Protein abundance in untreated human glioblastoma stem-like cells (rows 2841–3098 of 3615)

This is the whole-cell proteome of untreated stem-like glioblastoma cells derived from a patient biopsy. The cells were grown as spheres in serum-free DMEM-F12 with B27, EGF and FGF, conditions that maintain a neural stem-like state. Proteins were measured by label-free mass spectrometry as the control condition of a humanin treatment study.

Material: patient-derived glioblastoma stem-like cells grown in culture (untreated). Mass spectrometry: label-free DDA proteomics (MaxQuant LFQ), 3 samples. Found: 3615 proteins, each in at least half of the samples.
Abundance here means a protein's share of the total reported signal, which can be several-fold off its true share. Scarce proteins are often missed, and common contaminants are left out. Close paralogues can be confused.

| symbol | amount (ppm) | seen in |
| --- | --- | --- |
| ATPAF1 | 32 | 3/3 |
| BRCC3 | 31 | 3/3 |
| CCDC6 | 31 | 3/3 |
| MCRIP1 | 31 | 3/3 |
| XRCC1 | 31 | 3/3 |
| NHEJ1 | 31 | 3/3 |
| WDR26 | 31 | 3/3 |
| NUSAP1 | 31 | 3/3 |
| SLC39A14 | 31 | 3/3 |
| PPAN | 31 | 3/3 |
| SMYD5 | 31 | 3/3 |
| TRMT5 | 31 | 3/3 |
| CHID1 | 31 | 3/3 |
| UBR4 | 31 | 3/3 |
| SQSTM1 | 31 | 3/3 |
| TOM1 | 31 | 3/3 |
| TOR1B | 31 | 3/3 |
| ABHD12 | 31 | 3/3 |
| ZNF638 | 31 | 3/3 |
| UFC1 | 31 | 3/3 |
| PEX5 | 31 | 3/3 |
| MRPS12 | 31 | 3/3 |
| TNFRSF10B | 31 | 3/3 |
| SDF2 | 31 | 3/3 |
| NDUFB6 | 31 | 3/3 |
| NLE1 | 31 | 3/3 |
| FAM3C | 31 | 3/3 |
| FAM114A1 | 31 | 2/3 |
| KNOP1 | 31 | 3/3 |
| NELFCD | 31 | 3/3 |
| GOLGA2 | 31 | 3/3 |
| SMAD2/SMAD3 | 31 | 3/3 |
| ABCB7 | 31 | 3/3 |
| ATP13A1 | 31 | 3/3 |
| ABCF3 | 31 | 3/3 |
| POLR1D | 31 | 3/3 |
| RWDD4 | 30 | 3/3 |
| BRI3BP | 30 | 3/3 |
| UTP20 | 30 | 3/3 |
| MGA | 30 | 2/3 |
| EXOSC1 | 30 | 3/3 |
| NMD3 | 30 | 3/3 |
| PRORP | 30 | 3/3 |
| ANKHD1 | 30 | 3/3 |
| RBBP6 | 30 | 3/3 |
| DNAJC10 | 30 | 3/3 |
| EIF1AD | 30 | 3/3 |
| UTP4 | 30 | 3/3 |
| LRBA | 30 | 3/3 |
| IER3IP1 | 30 | 3/3 |
| MRGBP | 30 | 3/3 |
| SAP30BP | 30 | 3/3 |
| RNF20 | 30 | 3/3 |
| ZNG1C/ZNG1E/ZNG1B/… | 30 | 3/3 |
| THOC1 | 30 | 3/3 |
| AARS2 | 30 | 3/3 |
| NHLRC2 | 30 | 3/3 |
| ZC3H4 | 30 | 3/3 |
| CADM1 | 30 | 3/3 |
| MYL6B | 30 | 3/3 |
| SUN2 | 30 | 3/3 |
| REXO4 | 30 | 3/3 |
| WDR5 | 30 | 3/3 |
| TERF2IP | 30 | 3/3 |
| NDUFB5 | 30 | 3/3 |
| GTF3C3 | 29 | 3/3 |
| CADM4 | 29 | 3/3 |
| POLR2A | 29 | 3/3 |
| SLC29A1 | 29 | 3/3 |
| AAMDC | 29 | 3/3 |
| CLPTM1 | 29 | 3/3 |
| FMR1 | 29 | 3/3 |
| AP2A1 | 29 | 3/3 |
| EXOC4 | 29 | 3/3 |
| RBM7 | 29 | 3/3 |
| ATP1B1 | 29 | 3/3 |
| NDUFC2 | 29 | 3/3 |
| GINS1 | 29 | 3/3 |
| NIBAN2 | 29 | 3/3 |
| RAD50 | 29 | 3/3 |
| PLCB3 | 29 | 3/3 |
| OGFR | 29 | 3/3 |
| SMARCD1/SMARCD3 | 29 | 3/3 |
| LIG1 | 29 | 3/3 |
| PPP6C | 29 | 2/3 |
| TRMT61A | 29 | 3/3 |
| CD320 | 29 | 3/3 |
| ZKSCAN1 | 29 | 3/3 |
| PTPN13 | 29 | 3/3 |
| GTF3C1 | 29 | 3/3 |
| LSM12 | 29 | 3/3 |
| SCAMP1 | 29 | 3/3 |
| DDX31 | 29 | 3/3 |
| CASP7 | 29 | 3/3 |
| NOL3 | 29 | 2/3 |
| FLAD1 | 29 | 3/3 |
| OSGEP | 29 | 3/3 |
| HK1 | 29 | 3/3 |
| BRD1 | 29 | 3/3 |
| NOA1 | 29 | 3/3 |
| PTDSS1 | 29 | 3/3 |
| TIMM17A | 29 | 3/3 |
| LPP | 29 | 2/3 |
| LSAMP | 29 | 3/3 |
| ZPR1 | 29 | 3/3 |
| RAB5B | 29 | 3/3 |
| CCDC51 | 29 | 3/3 |
| PAWR | 29 | 3/3 |
| RNF40 | 29 | 3/3 |
| EXOSC8 | 29 | 3/3 |
| ATXN2 | 29 | 3/3 |
| VPS25 | 29 | 3/3 |
| ISCU | 29 | 3/3 |
| DERA | 29 | 3/3 |
| NSD3 | 29 | 3/3 |
| ROCK2 | 29 | 3/3 |
| RSF1 | 29 | 3/3 |
| NOP9 | 29 | 3/3 |
| C8orf33 | 29 | 3/3 |
| PRPS2 | 28 | 3/3 |
| STXBP1 | 28 | 3/3 |
| SLC35F6 | 28 | 3/3 |
| DDAH2 | 28 | 3/3 |
| NFATC2 | 28 | 3/3 |
| WDR55 | 28 | 3/3 |
| ITGAV | 28 | 3/3 |
| MECOM | 28 | 3/3 |
| ISOC1 | 28 | 3/3 |
| WDR70 | 28 | 3/3 |
| TMEM214 | 28 | 3/3 |
| GOLM1 | 28 | 3/3 |
| PMM2 | 28 | 3/3 |
| DFFB | 28 | 3/3 |
| SCRN3 | 28 | 3/3 |
| VPS13C | 28 | 3/3 |
| TRRAP | 28 | 3/3 |
| PDXDC1 | 28 | 3/3 |
| CCDC137 | 28 | 3/3 |
| MRPL42 | 28 | 3/3 |
| DHODH | 28 | 3/3 |
| BRD8 | 28 | 3/3 |
| SERPINB6 | 28 | 3/3 |
| FXN | 28 | 3/3 |
| BROX | 28 | 3/3 |
| SAP30 | 28 | 3/3 |
| PLXNB3 | 28 | 3/3 |
| GBF1 | 28 | 3/3 |
| SURF2 | 28 | 2/3 |
| BAG5 | 28 | 3/3 |
| WDR4 | 28 | 3/3 |
| POLR1F | 28 | 3/3 |
| MT-ATP8 | 28 | 3/3 |
| CCDC59 | 28 | 3/3 |
| DMAC1 | 28 | 2/3 |
| CCDC86 | 28 | 3/3 |
| RPF1 | 28 | 3/3 |
| BCAT2 | 28 | 3/3 |
| PATL1 | 28 | 3/3 |
| GM2A | 28 | 3/3 |
| PDHX | 28 | 3/3 |
| ARID2 | 28 | 2/3 |
| ZCRB1 | 28 | 3/3 |
| MAPKAPK3 | 28 | 3/3 |
| POMK | 28 | 3/3 |
| CSNK1A1/CSNK1A1L | 28 | 3/3 |
| SUZ12 | 28 | 3/3 |
| GTF3C2 | 28 | 3/3 |
| MAOA | 28 | 3/3 |
| SIN3A | 28 | 3/3 |
| PIP4K2B | 28 | 3/3 |
| DDX10 | 28 | 3/3 |
| NAF1 | 27 | 3/3 |
| VPS26B | 27 | 3/3 |
| G6PC3 | 27 | 2/3 |
| CDC27 | 27 | 3/3 |
| GCLM | 27 | 3/3 |
| MAPK3 | 27 | 3/3 |
| APIP | 27 | 3/3 |
| NT5DC2 | 27 | 3/3 |
| INPP4B | 27 | 3/3 |
| USP15 | 27 | 3/3 |
| CHMP2B | 27 | 3/3 |
| NDUFAF1 | 27 | 3/3 |
| EML4 | 27 | 3/3 |
| TFB2M | 27 | 3/3 |
| CLCC1 | 27 | 3/3 |
| BUD23 | 27 | 3/3 |
| USP24 | 27 | 3/3 |
| DGCR8 | 27 | 3/3 |
| CDK2AP1/CDK2AP2 | 27 | 3/3 |
| BNIP1 | 27 | 3/3 |
| TATDN1 | 27 | 3/3 |
| TASOR2 | 27 | 3/3 |
| NKRF | 27 | 3/3 |
| SRBD1 | 27 | 3/3 |
| FAM91A1 | 27 | 3/3 |
| STX8 | 27 | 3/3 |
| ECSIT | 27 | 3/3 |
| CEBPG | 27 | 2/3 |
| TM9SF4 | 27 | 3/3 |
| SRA1 | 27 | 3/3 |
| IWS1 | 27 | 3/3 |
| DNAJC19 | 26 | 3/3 |
| ISYNA1 | 26 | 3/3 |
| GABARAP/GABARAPL1 | 26 | 3/3 |
| SEC62 | 26 | 3/3 |
| BACC1 | 26 | 3/3 |
| ARRB2 | 26 | 3/3 |
| POGZ | 26 | 3/3 |
| TRAPPC6B | 26 | 3/3 |
| VPS18 | 26 | 3/3 |
| KRI1 | 26 | 3/3 |
| MYO1C | 26 | 3/3 |
| GABPA | 26 | 3/3 |
| POLR1G | 26 | 3/3 |
| CERT1 | 26 | 3/3 |
| SCD | 26 | 3/3 |
| NUDCD3 | 26 | 3/3 |
| EDC3 | 26 | 3/3 |
| STAT2 | 26 | 3/3 |
| PIK3R1 | 26 | 3/3 |
| BCKDK | 26 | 3/3 |
| KIAA1143 | 26 | 3/3 |
| ATCAY | 26 | 3/3 |
| NAV3 | 26 | 2/3 |
| DHX16 | 26 | 3/3 |
| ARHGAP35 | 26 | 3/3 |
| ASPSCR1 | 26 | 3/3 |
| PIGK | 26 | 3/3 |
| GATD1 | 26 | 2/3 |
| CLN6 | 26 | 3/3 |
| CDKN2AIP | 26 | 3/3 |
| SEC16A | 26 | 3/3 |
| RCL1 | 26 | 3/3 |
| SRGAP1 | 26 | 3/3 |
| PPM1A | 26 | 3/3 |
| SLC7A5 | 26 | 3/3 |
| MAPRE3 | 26 | 3/3 |
| GDAP1 | 26 | 3/3 |
| EXOSC9 | 26 | 3/3 |
| PCID2 | 26 | 3/3 |
| CETN2 | 26 | 3/3 |
| TOR1AIP2 | 26 | 3/3 |
| THOC5 | 25 | 3/3 |
| PRPF38B | 25 | 3/3 |
| CHD7 | 25 | 3/3 |
| DGLUCY | 25 | 3/3 |
| RIC8A | 25 | 3/3 |
| NIPBL | 25 | 3/3 |
| PCBP4 | 25 | 3/3 |
| IKBKG | 25 | 3/3 |
| OGA | 25 | 3/3 |
| LEO1 | 25 | 2/3 |
| AARSD1 | 25 | 3/3 |
| TRMT2A | 25 | 3/3 |
| SMC6 | 25 | 3/3 |
| KPNA6 | 25 | 3/3 |
| MORF4L2 | 25 | 3/3 |